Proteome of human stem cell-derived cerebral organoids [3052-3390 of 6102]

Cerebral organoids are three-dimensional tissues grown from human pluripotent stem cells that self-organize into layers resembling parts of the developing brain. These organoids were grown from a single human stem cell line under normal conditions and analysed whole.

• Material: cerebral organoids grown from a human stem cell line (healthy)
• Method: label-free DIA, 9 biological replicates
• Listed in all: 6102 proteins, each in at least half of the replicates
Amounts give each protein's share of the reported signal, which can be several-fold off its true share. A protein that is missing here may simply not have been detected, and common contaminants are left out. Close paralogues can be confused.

rank,symbol,protein_name,amount (ppm),seen_in
3052,LGI1,Leucine-rich glioma-inactivated protein 1,15,9/9
3053,EHBP1,EH domain-binding protein 1,15,9/9
3054,PICALM,Phosphatidylinositol-binding clathrin assembly protein,15,9/9
3055,KIAA1671,Uncharacterized protein KIAA1671,15,9/9
3056,RPRD1A,Regulation of nuclear pre-mRNA domain-containing protein 1A,15,9/9
3057,TPD52,Tumor protein D52,15,9/9
3058,CADPS,Calcium-dependent secretion activator 1,15,9/9
3059,RRAGB/RRAGA,Ras-related GTP-binding protein B,15,8/9
3060,LOXL3,Lysyl oxidase homolog 3,15,9/9
3061,PBX1,Pre-B-cell leukemia transcription factor 1,15,9/9
3062,ASB6,Ankyrin repeat and SOCS box protein 6,15,8/9
3063,PRDM10,PR domain zinc finger protein 10,15,9/9
3064,LETM1,Mitochondrial proton/calcium exchanger protein,15,9/9
3065,AP1G1,AP-1 complex subunit gamma-1,15,9/9
3066,PGAM5,"Serine/threonine-protein phosphatase PGAM5, mitochondrial",15,9/9
3067,RPA3,Replication protein A 14 kDa subunit,15,9/9
3068,SEZ6L,Seizure 6-like protein,15,9/9
3069,COL8A1,Collagen alpha-1(VIII) chain,15,9/9
3070,APLP1,Amyloid beta precursor like protein 1,15,9/9
3071,BCR,Breakpoint cluster region protein,15,9/9
3072,ARID1A,AT-rich interactive domain-containing protein 1A,15,9/9
3073,TMEM132A,Transmembrane protein 132A,15,9/9
3074,CCDC22,Coiled-coil domain-containing protein 22,15,9/9
3075,FAM50A,Protein FAM50A,15,9/9
3076,NUP58,Nucleoporin p58/p45,15,9/9
3077,LIMS1,LIM and senescent cell antigen-like-containing domain protein 1,15,9/9
3078,C15orf40,UPF0235 protein C15orf40,15,9/9
3079,USP46,Ubiquitin carboxyl-terminal hydrolase 46,15,9/9
3080,EXOSC8,Exosome complex component RRP43,15,9/9
3081,MRPL49,Large ribosomal subunit protein mL49,15,9/9
3082,TXN2,"Thioredoxin, mitochondrial",15,9/9
3083,RAVER1,Ribonucleoprotein PTB-binding 1,15,9/9
3084,EPS8,Epidermal growth factor receptor kinase substrate 8,15,9/9
3085,SLC38A10,Solute carrier family 38 member 10,15,9/9
3086,DMTN,Dematin,15,9/9
3087,DGUOK,"Deoxyguanosine kinase, mitochondrial",15,9/9
3088,MRPS18A,Large ribosomal subunit protein mL66,15,9/9
3089,ARVCF,Splicing regulator ARVCF,15,9/9
3090,TGFB2,Transforming growth factor beta-2 proprotein,15,9/9
3091,UPF3B,Regulator of nonsense transcripts 3B,14,9/9
3092,TRAPPC1,Trafficking protein particle complex subunit 1,14,9/9
3093,OSBP2,Oxysterol-binding protein 2,14,7/9
3094,MINDY3,Ubiquitin carboxyl-terminal hydrolase MINDY-3,14,9/9
3095,PJA1,E3 ubiquitin-protein ligase Praja-1,14,9/9
3096,ZFP36L1,mRNA decay activator protein ZFP36L1,14,9/9
3097,SYNE1,Nesprin-1,14,9/9
3098,CBS,Cystathionine beta-synthase,14,8/9
3099,PPWD1,Peptidylprolyl isomerase domain and WD repeat-containing protein 1,14,9/9
3100,PAG1,Phosphoprotein associated with glycosphingolipid-enriched microdomains 1,14,9/9
3101,MAP2K1,Dual specificity mitogen-activated protein kinase kinase 1,14,9/9
3102,SMAD1/SMAD5,Mothers against decapentaplegic homolog 1,14,9/9
3103,ZNF579,Zinc finger protein 579,14,9/9
3104,FAM171A2,Protein FAM171A2,14,9/9
3105,TMEM106B,Transmembrane protein 106B,14,9/9
3106,POLR3B,DNA-directed RNA polymerase III subunit RPC2,14,9/9
3107,MRPS28,Small ribosomal subunit protein bS1m,14,9/9
3108,ZZZ3,ZZ-type zinc finger-containing protein 3,14,9/9
3109,SRCIN1,SRC kinase signaling inhibitor 1,14,9/9
3110,MOSPD2,Motile sperm domain-containing protein 2,14,7/9
3111,UNG,Uracil-DNA glycosylase,14,9/9
3112,PTPRM,Receptor-type tyrosine-protein phosphatase mu,14,9/9
3113,PRRC2B,Protein PRRC2B,14,9/9
3114,FLOT1,Flotillin-1,14,9/9
3115,CAMSAP2,Calmodulin-regulated spectrin-associated protein 2,14,9/9
3116,REEP5,Receptor expression-enhancing protein 5,14,9/9
3117,GNAZ,Guanine nucleotide-binding protein G(z) subunit alpha,14,9/9
3118,NOMO1/NOMO2,BOS complex subunit NOMO1,14,9/9
3119,MDP1,Magnesium-dependent phosphatase 1,14,9/9
3120,VIT,Vitrin,14,9/9
3121,THY1,Thy-1 membrane glycoprotein,14,9/9
3122,PTCD3,Small ribosomal subunit protein mS39,14,9/9
3123,GSTT1,Glutathione S-transferase theta-1,14,9/9
3124,TRIM26,Tripartite motif-containing protein 26,14,9/9
3125,DNM1L,Dynamin-1-like protein,14,9/9
3126,COPS3,COP9 signalosome complex subunit 3,14,9/9
3127,ESYT2,Extended synaptotagmin-2,14,9/9
3128,DDX21,Nucleolar RNA helicase 2,14,9/9
3129,SELENOM,Selenoprotein M,14,9/9
3130,MEGF8,Multiple epidermal growth factor-like domains protein 8,14,9/9
3131,NUP98,Nuclear pore complex protein Nup98-Nup96,14,9/9
3132,BAG1,BAG family molecular chaperone regulator 1,14,9/9
3133,DNAL1,Dynein axonemal light chain 1,14,9/9
3134,FBXW2,F-box/WD repeat-containing protein 2,14,9/9
3135,TACC1,Transforming acidic coiled-coil-containing protein 1,14,9/9
3136,ZFP36L2/ZFP36L1,mRNA decay activator protein ZFP36L2,14,9/9
3137,NCOR2,Nuclear receptor corepressor 2,14,9/9
3138,DCK,Deoxycytidine kinase,14,9/9
3139,STAT1,Signal transducer and activator of transcription 1-alpha/beta,14,9/9
3140,OPA1,"Dynamin-like GTPase OPA1, mitochondrial",14,9/9
3141,EMILIN3,EMILIN-3,14,8/9
3142,PLXDC2,Plexin domain-containing protein 2,14,9/9
3143,ENTPD5,Nucleoside diphosphate phosphatase ENTPD5,14,9/9
3144,LAMA3,Laminin subunit alpha-3,14,7/9
3145,PSD2,PH and SEC7 domain-containing protein 2,14,9/9
3146,DLG4,Disks large homolog 4,14,9/9
3147,ZNF358,Zinc finger protein 358,14,9/9
3148,ZC3HAV1,Zinc finger CCCH-type antiviral protein 1,14,9/9
3149,CDC73,Parafibromin,14,9/9
3150,HAPLN1,Hyaluronan and proteoglycan link protein 1,14,8/9
3151,MPP2,MAGUK p55 subfamily member 2,14,9/9
3152,PALS2,Protein PALS2,14,9/9
3153,GIPC1,PDZ domain-containing protein GIPC1,14,9/9
3154,UIMC1,BRCA1-A complex subunit RAP80,14,9/9
3155,FGF13,Fibroblast growth factor 13,14,9/9
3156,NDRG3,Protein NDRG3,14,9/9
3157,COPS7B,COP9 signalosome complex subunit 7b,14,9/9
3158,NUDCD3,NudC domain-containing protein 3,14,9/9
3159,SGTB,Small glutamine-rich tetratricopeptide repeat-containing protein beta,14,9/9
3160,F10,Coagulation factor X,14,6/9
3161,EXOSC4,Exosome complex component RRP41,14,9/9
3162,FKBP1B,Peptidyl-prolyl cis-trans isomerase FKBP1B,14,9/9
3163,DGKI,Diacylglycerol kinase iota,14,8/9
3164,COL22A1,Collagen alpha-1(XXII) chain,14,9/9
3165,PRRT2,Proline-rich transmembrane protein 2,14,9/9
3166,MAVS,Mitochondrial antiviral-signaling protein,14,9/9
3167,ZNF469,Zinc finger protein 469,14,9/9
3168,NPTX1,Neuronal pentraxin-1,14,7/9
3169,MCM2,DNA replication licensing factor MCM2,14,9/9
3170,RADX,RPA-related protein RADX,14,9/9
3171,UFL1,E3 UFM1-protein ligase 1,14,9/9
3172,AKAP8L,A-kinase anchor protein 8-like,14,9/9
3173,S100A13,Protein S100-A13,14,9/9
3174,MSI1,RNA-binding protein Musashi homolog 1,14,9/9
3175,LYSMD1,LysM and putative peptidoglycan-binding domain-containing protein 1,14,9/9
3176,MRPL46,Large ribosomal subunit protein mL46,14,9/9
3177,PCDHGB7/PCDHGB6,Protocadherin gamma-B7,14,9/9
3178,LYPLA2,Acyl-protein thioesterase 2,14,9/9
3179,TMA16,Translation machinery-associated protein 16,14,9/9
3180,KLHL42,Kelch-like protein 42,14,9/9
3181,KLC3,Kinesin light chain 3,14,9/9
3182,CCDC86,Coiled-coil domain-containing protein 86,14,9/9
3183,PODXL2,Podocalyxin-like protein 2,14,9/9
3184,ZNF787,Zinc finger protein 787,13,9/9
3185,WDSUB1,"WD repeat, SAM and U-box domain-containing protein 1",13,9/9
3186,EIF3L,Eukaryotic translation initiation factor 3 subunit L,13,9/9
3187,VPS37C,Vacuolar protein sorting-associated protein 37C,13,9/9
3188,AP3D1,AP-3 complex subunit delta-1,13,9/9
3189,AARS2,"Alanine--tRNA ligase, mitochondrial",13,9/9
3190,VPS18,Vacuolar protein sorting-associated protein 18 homolog,13,9/9
3191,TLE1/TLE4,Transducin-like enhancer protein 1,13,9/9
3192,DCTN6,Dynactin subunit 6,13,9/9
3193,DIABLO,Diablo IAP-binding mitochondrial protein,13,9/9
3194,ANGPTL2,Angiopoietin-related protein 2,13,9/9
3195,UQCRC2,"Cytochrome b-c1 complex subunit 2, mitochondrial",13,9/9
3196,SERPINB8,Serpin B8,13,9/9
3197,TBCC,Tubulin-specific chaperone C,13,9/9
3198,TRIM67,Tripartite motif-containing protein 67,13,9/9
3199,ADAM10,Disintegrin and metalloproteinase domain-containing protein 10,13,9/9
3200,SIRT5,"NAD-dependent protein deacylase sirtuin-5, mitochondrial",13,9/9
3201,PIK3R1,Phosphatidylinositol 3-kinase regulatory subunit alpha,13,9/9
3202,ITPA,Inosine triphosphate pyrophosphatase,13,9/9
3203,TTC27,Tetratricopeptide repeat protein 27,13,9/9
3204,SLC17A6,Vesicular glutamate transporter 2,13,7/9
3205,UBE2Z,Ubiquitin-conjugating enzyme E2 Z,13,9/9
3206,ELAC1,Zinc phosphodiesterase ELAC protein 1,13,9/9
3207,VAC14,Protein VAC14 homolog,13,9/9
3208,TMPO,"Lamina-associated polypeptide 2, isoform alpha",13,9/9
3209,PPP1R9A,Neurabin-1,13,9/9
3210,CDH4,Cadherin-4,13,7/9
3211,PADI2,Protein-arginine deiminase type-2,13,9/9
3212,BORCS6,BLOC-1-related complex subunit 6,13,9/9
3213,PPP6R1,Serine/threonine-protein phosphatase 6 regulatory subunit 1,13,9/9
3214,GNA13,Guanine nucleotide-binding protein subunit alpha-13,13,9/9
3215,SCN3A,Sodium channel protein type 3 subunit alpha,13,8/9
3216,PLAA,Phospholipase A-2-activating protein,13,9/9
3217,TRAF3,TNF receptor-associated factor 3,13,9/9
3218,KXD1,KxDL motif-containing protein 1,13,7/9
3219,P3H2,Prolyl 3-hydroxylase 2,13,9/9
3220,NT5C3A,Cytosolic 5'-nucleotidase 3A,13,8/9
3221,BOP1,Ribosome biogenesis protein BOP1,13,9/9
3222,SNX15,Sorting nexin-15,13,9/9
3223,CEP131,Centrosomal protein of 131 kDa,13,9/9
3224,MCRIP1,Mapk-regulated corepressor-interacting protein 1,13,9/9
3225,PLEKHO2,Pleckstrin homology domain-containing family O member 2,13,9/9
3226,LRRC17,Leucine-rich repeat-containing protein 17,13,9/9
3227,NCOA5,Nuclear receptor coactivator 5,13,9/9
3228,UTP18,U3 small nucleolar RNA-associated protein 18 homolog,13,9/9
3229,STT3B,Dolichyl-diphosphooligosaccharide--protein glycosyltransferase subunit STT3B,13,9/9
3230,RAB11FIP5,Rab11 family-interacting protein 5,13,9/9
3231,PRMT2,Protein arginine N-methyltransferase 2,13,9/9
3232,CYC1,"Cytochrome c1, heme protein, mitochondrial",13,9/9
3233,ATG7,Ubiquitin-like modifier-activating enzyme ATG7,13,9/9
3234,CGGBP1,CGG triplet repeat-binding protein 1,13,9/9
3235,SAP130,Histone deacetylase complex subunit SAP130,13,9/9
3236,PAM,Peptidyl-glycine alpha-amidating monooxygenase,13,9/9
3237,COX5A,"Cytochrome c oxidase subunit 5A, mitochondrial",13,9/9
3238,MRPL27,Large ribosomal subunit protein bL27m,13,9/9
3239,PLCB4,"1-phosphatidylinositol 4,5-bisphosphate phosphodiesterase beta-4",13,9/9
3240,FKBP8,Peptidyl-prolyl cis-trans isomerase FKBP8,13,9/9
3241,TAGLN,Transgelin,13,9/9
3242,ZIC2,Zinc finger protein ZIC 2,13,9/9
3243,AGT,Angiotensinogen,13,9/9
3244,TCEA2,Transcription elongation factor A protein 2,13,9/9
3245,MRPL57,Large ribosomal subunit protein mL63,13,8/9
3246,RAB9A,Ras-related protein Rab-9A,13,9/9
3247,EIF2B4,Translation initiation factor eIF2B subunit delta,13,9/9
3248,CAB39,Calcium-binding protein 39,13,9/9
3249,AQP4,Aquaporin-4,13,7/9
3250,PTS,6-pyruvoyl tetrahydrobiopterin synthase,13,9/9
3251,MCM6,DNA replication licensing factor MCM6,13,9/9
3252,ETF1,Eukaryotic peptide chain release factor subunit 1,13,9/9
3253,TTC9C,Tetratricopeptide repeat protein 9C,13,9/9
3254,NRP1,Neuropilin-1,13,9/9
3255,GALNT10,Polypeptide N-acetylgalactosaminyltransferase 10,13,9/9
3256,LSS,Lanosterol synthase,13,9/9
3257,CSE1L,Exportin-2,13,9/9
3258,OCRL,Inositol polyphosphate 5-phosphatase OCRL,13,9/9
3259,SFRP1,Secreted frizzled-related protein 1,13,9/9
3260,RGN,Regucalcin,13,9/9
3261,PLEKHO1,Pleckstrin homology domain-containing family O member 1,13,9/9
3262,OXSM,"3-oxoacyl-[acyl-carrier-protein] synthase, mitochondrial",13,9/9
3263,IGFBPL1,Insulin-like growth factor-binding protein-like 1,13,9/9
3264,CD276,CD276 antigen,13,9/9
3265,MRPL23,Large ribosomal subunit protein uL23m,13,9/9
3266,PTPRK,Receptor-type tyrosine-protein phosphatase kappa,13,9/9
3267,GPKOW,G-patch domain and KOW motifs-containing protein,13,9/9
3268,TRAPPC6B,Trafficking protein particle complex subunit 6B,13,9/9
3269,LRRC59,Leucine-rich repeat-containing protein 59,13,9/9
3270,WFS1,Wolframin,13,9/9
3271,TRIM65,E3 ubiquitin-protein ligase TRIM65,13,9/9
3272,TMEM59,Transmembrane protein 59,13,9/9
3273,TIMP1,Metalloproteinase inhibitor 1,13,9/9
3274,GSPT2,Eukaryotic peptide chain release factor GTP-binding subunit ERF3B,13,9/9
3275,CD55,Complement decay-accelerating factor,13,9/9
3276,HOMER1,Homer protein homolog 1,13,9/9
3277,RHOB,Rho-related GTP-binding protein RhoB,13,9/9
3278,HUWE1,E3 ubiquitin-protein ligase HUWE1,13,9/9
3279,PNKD,Probable thioesterase PNKD,13,7/9
3280,PPFIA3,Liprin-alpha-3,13,9/9
3281,ERH,Enhancer of rudimentary homolog,13,9/9
3282,RTF2,Replication termination factor 2,13,9/9
3283,UCHL5,Ubiquitin carboxyl-terminal hydrolase isozyme L5,13,9/9
3284,PRPF40B,Pre-mRNA-processing factor 40 homolog B,13,9/9
3285,PSD,PH and SEC7 domain-containing protein 1,13,8/9
3286,DIP2C,Disco-interacting protein 2 homolog C,13,9/9
3287,EIF3M,Eukaryotic translation initiation factor 3 subunit M,13,9/9
3288,NAA50,N-alpha-acetyltransferase 50,13,9/9
3289,POU3F3/POU3F2,"POU domain, class 3, transcription factor 3",13,9/9
3290,TDP1,Tyrosyl-DNA phosphodiesterase 1,13,9/9
3291,RSU1,Ras suppressor protein 1,13,9/9
3292,GAMT,Guanidinoacetate N-methyltransferase,13,9/9
3293,NCOR1,Nuclear receptor corepressor 1,13,9/9
3294,TK2,"Thymidine kinase 2, mitochondrial",13,9/9
3295,DPCD,Protein DPCD,13,9/9
3296,SCFD1,Sec1 family domain-containing protein 1,13,9/9
3297,MYO1E,Unconventional myosin-Ie,13,9/9
3298,NOSIP,Nitric oxide synthase-interacting protein,13,9/9
3299,MTCL3,Microtubule cross-linking factor 3,13,9/9
3300,UBE2R2,Ubiquitin-conjugating enzyme E2 R2,13,9/9
3301,MRPL53,Large ribosomal subunit protein mL53,13,9/9
3302,RILPL1,RILP-like protein 1,13,9/9
3303,CARMIL2,"Capping protein, Arp2/3 and myosin-I linker protein 2",13,9/9
3304,KIF1A,Kinesin-like protein KIF1A,13,9/9
3305,NHSL3,NHS-like protein 3,13,9/9
3306,TIMP2,Metalloproteinase inhibitor 2,13,9/9
3307,CA8,Carbonic anhydrase-related protein,13,9/9
3308,IMMT,MICOS complex subunit MIC60,13,9/9
3309,TRMT61A,tRNA (adenine(58)-N(1))-methyltransferase catalytic subunit TRMT61A,13,9/9
3310,TXNRD3,Thioredoxin reductase 3,13,9/9
3311,CHTOP,Chromatin target of PRMT1 protein,13,9/9
3312,POLD1,DNA polymerase delta catalytic subunit,13,9/9
3313,CSDC2,Cold shock domain-containing protein C2,13,9/9
3314,ATRX,Transcriptional regulator ATRX,13,9/9
3315,VPS33B,Vacuolar protein sorting-associated protein 33B,13,9/9
3316,CMIP,C-Maf-inducing protein,13,9/9
3317,BID,BH3-interacting domain death agonist,13,8/9
3318,OLFM3,Noelin-3,13,9/9
3319,HACD3,Very-long-chain (3R)-3-hydroxyacyl-CoA dehydratase 3,13,9/9
3320,EPB41,Protein 4.1,13,9/9
3321,PHIP,PH-interacting protein,12,7/9
3322,PDE4DIP,Myomegalin,12,9/9
3323,APAF1,Apoptotic protease-activating factor 1,12,9/9
3324,MTIF2,"Translation initiation factor IF-2, mitochondrial",12,9/9
3325,DXO,Decapping and exoribonuclease protein,12,9/9
3326,CA3,Carbonic anhydrase 3,12,9/9
3327,DENND2B,DENN domain-containing protein 2B,12,9/9
3328,APBA1,Amyloid-beta A4 precursor protein-binding family A member 1,12,9/9
3329,CFAP20,Cilia- and flagella-associated protein 20,12,9/9
3330,MCC,Colorectal mutant cancer protein,12,9/9
3331,RPL32,Large ribosomal subunit protein eL32,12,9/9
3332,SUGCT,Succinyl-CoA:glutarate CoA-transferase,12,9/9
3333,APPL1,DCC-interacting protein 13-alpha,12,9/9
3334,MYO18B,Unconventional myosin-XVIIIb,12,9/9
3335,CDK5RAP3,CDK5 regulatory subunit-associated protein 3,12,9/9
3336,CNTN3,Contactin-3,12,9/9
3337,PLCH2,"1-phosphatidylinositol 4,5-bisphosphate phosphodiesterase eta-2",12,9/9
3338,UQCRFS1,"Cytochrome b-c1 complex subunit Rieske, mitochondrial",12,9/9
3339,REPS2,RalBP1-associated Eps domain-containing protein 2,12,9/9
3340,IGSF1,Immunoglobulin superfamily member 1,12,9/9
3341,BLOC1S3,Biogenesis of lysosome-related organelles complex 1 subunit 3,12,9/9
3342,EPHB3,Ephrin type-B receptor 3,12,9/9
3343,UGGT2,UDP-glucose:glycoprotein glucosyltransferase 2,12,9/9
3344,TRIM47,E3 ubiquitin-protein ligase TRIM47,12,9/9
3345,DNAAF10,Dynein axonemal assembly factor 10,12,9/9
3346,ERBB4,Receptor tyrosine-protein kinase erbB-4,12,9/9
3347,DLG3,Disks large homolog 3,12,9/9
3348,TANGO2,Transport and Golgi organization protein 2 homolog,12,9/9
3349,CTSH,Pro-cathepsin H,12,9/9
3350,ADGRG1,Adhesion G-protein coupled receptor G1,12,9/9
3351,TARS2,"Threonine--tRNA ligase, mitochondrial",12,9/9
3352,ZFYVE16,Zinc finger FYVE domain-containing protein 16,12,9/9
3353,KDM1A,Lysine-specific histone demethylase 1A,12,9/9
3354,PDK3,"[Pyruvate dehydrogenase (acetyl-transferring)] kinase isozyme 3, mitochondrial",12,9/9
3355,RNF181,E3 ubiquitin-protein ligase RNF181,12,9/9
3356,PPT2,Lysosomal thioesterase PPT2,12,9/9
3357,CLPB,Mitochondrial disaggregase,12,9/9
3358,MAP9,Microtubule-associated protein 9,12,9/9
3359,CDC40,Pre-mRNA-processing factor 17,12,9/9
3360,TJAP1,Tight junction-associated protein 1,12,9/9
3361,XYLT1,Xylosyltransferase 1,12,9/9
3362,MRPL9,Large ribosomal subunit protein bL9m,12,9/9
3363,SLC7A6OS,Probable RNA polymerase II nuclear localization protein SLC7A6OS,12,9/9
3364,CAAP1,Caspase activity and apoptosis inhibitor 1,12,9/9
3365,RPH3A,Rabphilin-3A,12,9/9
3366,VCAM1,Vascular cell adhesion protein 1,12,9/9
3367,MGMT,Methylated-DNA--protein-cysteine methyltransferase,12,9/9
3368,MRPL41,Large ribosomal subunit protein mL41,12,9/9
3369,SMAD3/SMAD2,Mothers against decapentaplegic homolog 3,12,9/9
3370,GNE,Bifunctional UDP-N-acetylglucosamine 2-epimerase/N-acetylmannosamine kinase,12,9/9
3371,IPO9,Importin-9,12,8/9
3372,PTGES2,Prostaglandin E synthase 2,12,9/9
3373,HGH1,Protein HGH1 homolog,12,9/9
3374,SDK2,Protein sidekick-2,12,9/9
3375,RPP30,Ribonuclease P protein subunit p30,12,9/9
3376,COL9A1,Collagen alpha-1(IX) chain,12,8/9
3377,SERPINE2,Glia-derived nexin,12,9/9
3378,UBE3A,Ubiquitin-protein ligase E3A,12,9/9
3379,MYO1D,Unconventional myosin-Id,12,9/9
3380,KIF21B,Kinesin-like protein KIF21B,12,9/9
3381,EIF2B3,Translation initiation factor eIF2B subunit gamma,12,9/9
3382,RNF169,E3 ubiquitin-protein ligase RNF169,12,9/9
3383,PPP6R3,Serine/threonine-protein phosphatase 6 regulatory subunit 3,12,9/9
3384,CLSTN2,Calsyntenin-2,12,9/9
3385,GPALPP1,GPALPP motifs-containing protein 1,12,9/9
3386,OLFM2,Noelin-2,12,9/9
3387,TBCE,Tubulin-specific chaperone E,12,9/9
3388,PURG,Purine-rich element-binding protein gamma,12,9/9
3389,ITGB4,Integrin beta-4,12,9/9
3390,TSR1,Pre-rRNA-processing protein TSR1 homolog,12,9/9